== PRKCA Protein kinase C alpha type in Homo sapiens [P17252] (entries 1 to 267 of 802) ==

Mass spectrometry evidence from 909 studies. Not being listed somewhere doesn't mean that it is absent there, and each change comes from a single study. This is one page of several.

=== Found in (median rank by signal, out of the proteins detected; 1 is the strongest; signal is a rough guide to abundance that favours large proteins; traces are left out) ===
  CA1 region of hippocampus | no. 280 of 5300 (1 study)
  hippocampus | no. 250 of 4100 (4 studies, 200 to 300)
  KCNR cells | no. 390 of 8700 (1 study)
  A-498 cells | no. 380 of 7400 (1 study)
  olfactory bulb | no. 260 of 3000 (2 studies, 210 to 300)
  valve interstitial cells | no. 420 of 7600 (1 study)
  CHP-212 cells | no. 210 of 1900 (1 study)
  cartilage chondrocytes | no. 280 of 3100 (1 study)
  articular chondrocytes | no. 470 of 7200 (1 study)
  Mast97 cells | no. 520 of 8700 (1 study)
  entorhinal cortex | no. 390 of 4800 (1 study)
  HCCLM3 cells | no. 430 of 5800 (1 study)
  middle temporal gyrus | no. 330 of 3200 (1 study)
  naive T cells | no. 440 of 5400 (1 study)
  Flp-In 293 cells | no. 530 of 7700 (1 study)
  sensorimotor cortex | no. 350 of 3200 (1 study)
  hippocampal graft (Homo sapiens with Mus musculus) | no. 540 of 7600 (1 study)
  foreskin fibroblasts | no. 540 of 7200 (1 study)
  memory T cells | no. 480 of 5500 (1 study)
  HFFF2 cells | no. 530 of 6700 (1 study)
  perirhinal cortex | no. 460 of 4900 (1 study)
  temporal cortex | no. 480 of 4800 (2 studies, 240 to 730)
  SK-N-SH cells (Homo sapiens with Severe acute respiratory syndrome coronavirus 2) | no. 490 of 4600 (1 study)
  midbrain organoids | no. 590 of 6300 (1 study)
  temporal lobe | no. 470 of 3800 (1 study)
  brain | no. 540 of 4700 (5 studies, 150 to 1200)
  mesangial cells | no. 660 of 6800 (1 study)
  granulosa cells | no. 510 of 4000 (4 studies, 320 to 1200)
  GSC456 glioblastoma stem cells | no. 680 of 7000 (1 study)
  iPSC-derived astrocytes (Homo sapiens with JC polyomavirus) | no. 710 of 7600 (1 study)
  occipital cortex | no. 530 of 3800 (1 study)
  brainstem | no. 550 of 4000 (1 study)
  MAST109 cells | no. 820 of 8700 (1 study)
  white matter | no. 410 of 2000 (6 studies, 220 to 830)
  prefrontal cortex | no. 370 of 1600 (3 studies, 280 to 960)
  amygdala | no. 380 of 1700 (1 study)
  GAMG cells | no. 790 of 7000 (2 studies, 600 to 980)
  Jurkat cells | no. 760 of 6300 (16 studies, middle half 520 to 1300)
  UPMM3 cells | no. 540 of 3200 (1 study)
  pericytes | no. 780 of 6500 (1 study)
  high-grade glioma | no. 570 of 3500 (2 studies, 230 to 910)
  A549 cells (Homo sapiens with Human adenovirus C serotype 5) | no. 730 of 5600 (1 study)
  proximal tubular epithelial cells | no. 780 of 6400 (1 study)
  iPSC-derived macrophages | no. 720 of 5300 (3 studies, 690 to 1800)
  parietal cortex | no. 600 of 3700 (1 study)
  patient-derived glioblastoma cells | no. 640 of 4100 (1 study)
  AC16 cells (Homo sapiens with Severe acute respiratory syndrome coronavirus 2) | no. 680 of 4400 (1 study)
  MRC-5 cells (Homo sapiens with Simian adenovirus Y25 with Severe acute respiratory syndrome coronavirus 2) | no. 790 of 5900 (1 study)
  ARPE-19 cells | no. 840 of 6600 (2 studies, 440 to 1200)
  premotor cortex | no. 630 of 3700 (1 study)
  TIG-3 cells | no. 860 of 6700 (1 study)
  craniopharyngioma | no. 630 of 3600 (1 study)
  dorsolateral prefrontal cortex | no. 560 of 2800 (1 study)
  diffuse intrinsic pontine glioma cells | no. 540 of 2600 (1 study)
  frontal cortex | no. 630 of 3500 (6 studies, 410 to 990)
  LGG275 astrocytoma cells | no. 780 of 5300 (1 study)
  DAOY cells | no. 830 of 5900 (2 studies, 800 to 860)
  platelets | no. 620 of 3300 (6 studies, 280 to 1500)
  HSMM-C3 cells | no. 710 of 4100 (1 study)
  HEK293 Flp-In cells | no. 1000 of 8400 (1 study)
  cerebellum | no. 700 of 3700 (5 studies, 580 to 870)
  SK-N-SH cells | no. 660 of 3300 (1 study)
  SaOS-2 cells | no. 860 of 5400 (2 studies, 760 to 950)
  astrocytes | no. 880 of 5600 (1 study)
  cerebral cortex | no. 870 of 5500 (5 studies, 310 to 1500)
  NLF cells | no. 700 of 3600 (1 study)
  HFFF-TERT fibroblasts (Homo sapiens with Human betaherpesvirus 5) | no. 1000 of 7000 (2 studies, 930 to 1100)
  astrocytes (Homo sapiens with Human immunodeficiency virus 1 with Severe acute respiratory syndrome coronavirus 2) | no. 900 of 5600 (1 study)
  colon submucosa/wall | no. 670 of 3000 (1 study)
  MDA-MB-231-LM2 cells | no. 920 of 5600 (1 study)
  astrocytes (Homo sapiens with Severe acute respiratory syndrome coronavirus 2) | no. 920 of 5600 (1 study)
  iPSC-derived astrocytes | no. 1000 of 6800 (4 studies, 680 to 3500)
  JJN-3 cells | no. 1200 of 8400 (1 study)
  skin-derived mast cells | no. 800 of 4100 (1 study)
  MEL202 R625G-DEG cells | no. 1100 of 7900 (1 study)
  fibroblasts (Homo sapiens with Murine respirovirus) | no. 1100 of 7300 (1 study)
  substantia nigra | no. 900 of 5000 (2 studies, 830 to 970)
  trigeminal ganglion | no. 620 of 2300 (1 study)
  bone marrow mesenchymal stem cells | no. 970 of 5500 (2 studies, 860 to 1100)
  iPSC-derived microglia | no. 1000 of 6500 (3 studies, 630 to 2100)
  MOLT-4 cells | no. 990 of 5600 (2 studies, 660 to 1300)
  BT-549 cells | no. 1000 of 5900 (4 studies, 460 to 2000)
  glioblastoma tumor | no. 740 of 3100 (1 study)
  kidney tubular epithelial cells | no. 1300 of 9200 (1 study)
  pancreatic neuroendocrine neoplasm | no. 1100 of 7000 (1 study)
  MRC-5 cells | no. 800 of 3500 (3 studies, 760 to 1000)
  CFPAC-1 cells | no. 650 of 2300 (1 study)
  SH-SY5Y cells | no. 1200 of 7500 (12 studies, middle half 680 to 2100)
  SK-N-SH cells (Homo sapiens with Japanese encephalitis virus) | no. 780 of 3200 (1 study)
  HFFF-TERT fibroblasts | no. 1100 of 6900 (2 studies, 950 to 1300)
  SK-N-SH cells (Homo sapiens with West Nile virus) | no. 780 of 3200 (1 study)
  cortical organoids | no. 970 of 4900 (4 studies, 660 to 1100)
  1BR3-hTERT cells | no. 1200 of 7400 (1 study)
  Purkinje cells | no. 820 of 3400 (1 study)
  CD4+ CAR-T cells | no. 1000 of 5100 (1 study)
  UPMM2 cells | no. 780 of 3000 (1 study)
  iPSC-derived cortical neurons | no. 970 of 4600 (1 study)
  brain parenchyma | no. 340 of 570 (1 study)
  retina | no. 920 of 4100 (2 studies, 740 to 1100)
  HFFF-TERT fibroblasts (Homo sapiens with human cytomegalovirus) | no. 1100 of 5800 (1 study)
  HFFF-TERT fibroblasts (Homo sapiens with Vaccinia virus) | no. 1200 of 6900 (2 studies, 930 to 1600)
  PSN1 cells | no. 1400 of 8900 (1 study)
  pericytes (Homo sapiens with Human immunodeficiency virus 1 with Severe acute respiratory syndrome coronavirus 2) | no. 1200 of 6500 (1 study)
  osteoblasts | no. 1300 of 7100 (1 study)
  HFFF2 cells (Homo sapiens with Human betaherpesvirus 5) | no. 1200 of 6800 (1 study)
  pericytes (Homo sapiens with Severe acute respiratory syndrome coronavirus 2) | no. 1200 of 6500 (1 study)
  IMR-32 cells | no. 860 of 3200 (1 study)
  mammary epithelial and breast cancer cell lines | no. 1000 of 4300 (1 study)
  CD4+CCR6+ T cells | no. 1100 of 5000 (1 study)
  blood platelets | no. 790 of 2600 (4 studies, 700 to 850)
  colon cancer cells | no. 1200 of 6100 (1 study)
  adipose tissue mast cells | no. 850 of 3000 (1 study)
  A549 cells (Homo sapiens with Influenza A virus) | no. 1300 of 7100 (4 studies, 720 to 1900)
  skin mast cells | no. 860 of 2900 (1 study)
  SNU-423 cells | no. 1300 of 6600 (1 study)
  U-87 MG cells | no. 1100 of 5200 (4 studies, 470 to 1600)
  BJ-5ta cells | no. 1300 of 6400 (1 study)
  olfactory neuroepithelial cells | no. 900 of 2900 (1 study)
  KGN cells | no. 1100 of 4100 (3 studies, 900 to 1900)
  A549 cells (Homo sapiens with Simian adenovirus Y25 with Severe acute respiratory syndrome coronavirus 2) | no. 1300 of 6400 (1 study)
  glioblastoma | no. 1000 of 3600 (7 studies, 160 to 1800)
  NB1 cells | no. 1500 of 8300 (2 studies, 470 to 2600)
  LS1034 cells | no. 1500 of 7900 (1 study)
  T-ALL cells | no. 1200 of 4800 (2 studies, 540 to 1800)
  appendix | no. 770 of 2000 (1 study)
  LM2 cells | no. 1500 of 7400 (1 study)
  MDA-MB-435 cells | no. 780 of 2000 (1 study)
  IMR-90 cells | no. 1500 of 7500 (1 study)
  NCI-H1650 cells | no. 1000 of 3300 (1 study)
  kidney cortex | no. 1200 of 4600 (2 studies, 1000 to 1400)
  3D bone model | no. 1000 of 3300 (1 study)
  medulla oblongata | no. 960 of 2900 (1 study)
  THP-1 macrophages | no. 1300 of 5500 (3 studies, 960 to 3600)
  LPS141 cells | no. 1500 of 6600 (1 study)
  LX-2 cells | no. 1500 of 7300 (2 studies, 1500 to 1600)
  COR-L24 cells | no. 1700 of 8500 (1 study)
  lung adenocarcinoma cells | no. 1500 of 7100 (2 studies, 660 to 2400)
  adrenal gland | no. 1400 of 6300 (3 studies, 1400 to 2500)
  iPSC-derived myoblasts | no. 1400 of 5700 (1 study)
  A549 cells (Homo sapiens with Influenza B virus) | no. 1300 of 5300 (1 study)
  iPSC-derived dopaminergic neurons | no. 1700 of 8800 (1 study)
  PANC-1 and stellate cell co-culture | no. 860 of 2200 (1 study)
  epiretinal membrane | no. 620 of 1200 (1 study)
  dentate gyrus | no. 1300 of 4900 (1 study)
  endothelial cells | no. 1200 of 4300 (1 study)
  adrenal medulla | no. 920 of 2400 (1 study)
  liver spheroids | no. 1400 of 5900 (1 study)
  SW620 cells | no. 1500 of 6700 (4 studies, 1100 to 1900)
  EA.hy926 cells | no. 1700 of 7900 (2 studies, 1200 to 2200)
  T cells | no. 1200 of 3900 (6 studies, 600 to 2900)
  renal proximal tubular epithelial cells | no. 1600 of 7500 (1 study)
  retinal pigment epithelium | no. 1600 of 7100 (1 study)
  meninges | no. 1000 of 2800 (2 studies, 550 to 1500)
  cancer-associated fibroblasts | no. 1600 of 6700 (2 studies, 1300 to 1800)
  renal proximal tubular epithelial cells (Homo sapiens with BK polyomavirus) | no. 1700 of 7500 (1 study)
  A549 cells | no. 1500 of 6300 (27 studies, middle half 1100 to 1700)
  OCI-Ly1 cells | no. 1700 of 7900 (1 study)
  mesenchymal stem cells | no. 1300 of 4800 (4 studies, 670 to 2000)
  osteosarcoma cells | no. 1600 of 7100 (1 study)
  Ewing sarcoma cells | no. 1700 of 7300 (1 study)
  cerebellar cortex | no. 760 of 1500 (1 study)
  gingival fibroblasts (Homo sapiens with Human alphaherpesvirus 1) | no. 1400 of 5200 (1 study)
  fibroblasts (Homo sapiens with human cytomegalovirus) | no. 1600 of 6600 (1 study)
  CHLA-266 cells | no. 1000 of 2700 (1 study)
  CD4+ T cells | no. 1700 of 7700 (3 studies, 1400 to 1800)
  bladder cancer cell lines | no. 1400 of 4900 (1 study)
  epithelial cells | no. 1100 of 2900 (1 study)
  hTERT RPE-1 cells | no. 1800 of 7800 (2 studies, 1500 to 2000)
  CD8+ T cell clones | no. 1100 of 2800 (1 study)
  CHME3 cells | no. 1300 of 3800 (1 study)
  occipital artery | no. 1300 of 4200 (1 study)
  VL-17A cells | no. 1600 of 6100 (1 study)
  kidney tubulointerstitium | no. 1700 of 6800 (1 study)
  meibomian gland carcinoma cells | no. 1300 of 3800 (1 study)
  cardiac fibroblasts | no. 1200 of 3200 (2 studies, 1100 to 1200)
  BT-20 cells | no. 1900 of 8100 (1 study)
  synovial membrane | no. 1700 of 7000 (1 study)
  MDA-MB-231 cells | no. 1400 of 4700 (33 studies, middle half 1200 to 1700)
  motor cortex | no. 1200 of 3000 (1 study)
  spleen | no. 1200 of 3200 (1 study)
  AC16 cells | no. 1700 of 6500 (2 studies, 1600 to 1800)
  cytotrophoblast progenitor cells | no. 1100 of 2900 (1 study)
  SK-N-BE(2) cells | no. 1700 of 6600 (2 studies, 1000 to 2400)
  WI-38 cells | no. 1100 of 2500 (1 study)
  metastatic pancreatic ductal adenocarcinoma tumor | no. 1800 of 7000 (1 study)
  aortic smooth muscle cells | no. 1600 of 5300 (1 study)
  fibroblasts (Homo sapiens with Human betaherpesvirus 5) | no. 1800 of 6900 (1 study)
  skeletal muscle myotubes | no. 1300 of 3400 (2 studies, 1000 to 1500)
  iPSC-derived neurons | no. 1800 of 6800 (4 studies, 260 to 2200)
  A549-hACE2 cells (Homo sapiens with Severe acute respiratory syndrome coronavirus 2) | no. 1800 of 6700 (1 study)
  ERα-CALUX cells | no. 1500 of 4700 (1 study)
  skin fibroblasts | no. 1400 of 4100 (9 studies, middle half 1300 to 1800)
  endometrial stromal cells | no. 770 of 1300 (1 study)
  UM-UC-3 cells | no. 1400 of 4100 (2 studies, 1000 to 1800)
  fibroblasts | no. 1700 of 5700 (6 studies, 850 to 3000)
  ovarian clear cell carcinoma cells | no. 1700 of 6100 (1 study)
  pancreatic stellate cells | no. 1200 of 2800 (2 studies, 690 to 1600)
  A549-hACE2 cells | no. 1800 of 6700 (1 study)
  synovial fibroblasts | no. 1700 of 6000 (1 study)
  bile duct | no. 1500 of 4600 (1 study)
  SNU-387 cells | no. 1800 of 6300 (2 studies, 1700 to 1800)
  U2OS cells | no. 1800 of 6400 (15 studies, middle half 1200 to 2200)
  Hs 578T cells | no. 1700 of 5600 (2 studies, 1300 to 2100)
  thoracic aorta | no. 1900 of 6800 (1 study)
  intestinal organoid monolayers (Homo sapiens with microbial community) | no. 1800 of 6300 (1 study)
  glioma stem cells | no. 2100 of 8500 (2 studies, 1600 to 2600)
  dental pulp stem cells | no. 1500 of 4400 (1 study)
  cerebral organoids | no. 1800 of 6100 (7 studies, 490 to 2600)
  placental villi | no. 1300 of 3200 (1 study)
  glomeruli | no. 1500 of 4000 (2 studies, 960 to 2000)
  A549 cells (Homo sapiens with Severe acute respiratory syndrome coronavirus 2) | no. 1600 of 4500 (3 studies, 1000 to 1700)
  SUIT-2.028 cells | no. 980 of 1700 (1 study)
  myotubes | no. 1400 of 3700 (2 studies, 1200 to 1600)
  frontal lobe | no. 1300 of 3000 (1 study)
  intrahepatic cholangiocarcinoma cell lines | no. 1200 of 2700 (1 study)
  neuroblastoma cells | no. 1400 of 3800 (1 study)
  colorectal cancer organoids | no. 1900 of 6400 (1 study)
  HFE145 cells | no. 1200 of 2400 (1 study)
  bone marrow mesenchymal progenitor cells | no. 1400 of 3500 (1 study)
  HepAD38 cells | no. 1600 of 4400 (1 study)
  giant cell tumor of bone cells | no. 2000 of 7000 (1 study)
  pancreatic islets | no. 1800 of 5800 (2 studies, 1200 to 2500)
  coronary artery smooth muscle cells | no. 1400 of 3600 (2 studies, 1400 to 1500)
  HMC3 cells | no. 2200 of 8100 (2 studies, 1000 to 3300)
  H226 cells | no. 1400 of 3100 (1 study)
  hepatic stellate cells | no. 1900 of 6400 (1 study)
  mitral valve | no. 1300 of 3000 (1 study)
  SUM159PT cells | no. 1800 of 5600 (5 studies, 990 to 2800)
  C3A cells | no. 1400 of 3400 (1 study)
  iPSC-derived neural cells | no. 2200 of 8300 (1 study)
  placental villi (Homo sapiens with Zika virus) | no. 1400 of 3200 (1 study)
  KM12L4a cells | no. 1900 of 5600 (1 study)
  podocytes | no. 1300 of 2900 (1 study)
  Mono-Mac-6 cells | no. 1900 of 6000 (1 study)
  1321N1 cells | no. 2600 of 11000 (1 study)
  OVCAR-8 cells | no. 2000 of 6000 (1 study)
  lung endothelial cells | no. 2300 of 8500 (1 study)
  myospheres | no. 1200 of 2500 (1 study)
  lung | no. 2400 of 8800 (3 studies, 1700 to 3300)
  paraganglioma | no. 1500 of 3500 (1 study)
  conventional CD4+ T cells | no. 1400 of 3000 (1 study)
  SW1710 cells | no. 1300 of 2500 (1 study)
  Huh7 cells (Homo sapiens with MERS coronavirus) | no. 2100 of 6900 (1 study)
  ileum | no. 1500 of 3500 (1 study)
  HFF cells infected with parasites (Toxoplasma gondii with Homo sapiens) | no. 1600 of 4000 (1 study)
  blood outgrowth endothelial cells | no. 2400 of 8300 (1 study)
  peripheral blood mononuclear cells | no. 2000 of 6300 (3 studies, 1400 to 3600)
  testis | no. 2000 of 5700 (1 study)
  BE(2)-C cells | no. 1900 of 5400 (2 studies, 1300 to 2600)
  Panc-1 cells | no. 2000 of 5900 (7 studies, 850 to 3700)
  skin | no. 1600 of 3900 (2 studies, 460 to 2800)
  HMEC-1 cells | no. 1500 of 3300 (1 study)
  kidney endothelial cells | no. 2400 of 8500 (1 study)
  RH36 cells | no. 1700 of 4300 (1 study)
  prostate | no. 1300 of 2500 (2 studies, 1100 to 1600)
  NCH82 cells | no. 1300 of 2600 (1 study)
  iPSC-derived midbrain progenitor cells | no. 2200 of 6700 (1 study)
  OV231 cells | no. 2200 of 7200 (1 study)
  MelJuSo cells | no. 2200 of 6700 (1 study)
  nasal mucosa | no. 1700 of 4000 (1 study)
  head and neck squamous cell carcinoma tumor | no. 2600 of 9200 (1 study)
  BLM cells | no. 2300 of 7700 (1 study)
  Calu-3 cells (Homo sapiens with Severe acute respiratory syndrome coronavirus 2) | no. 2300 of 7400 (4 studies, 2100 to 2800)
  SK-N-BE(2)-C cells | no. 1800 of 4700 (1 study)
  dermal fibroblasts | no. 2000 of 5700 (9 studies, middle half 1500 to 2300)
  HT-1080 cells | no. 1900 of 5000 (5 studies, 810 to 2200)
  neuroepithelial stem cells | no. 1500 of 3200 (1 study)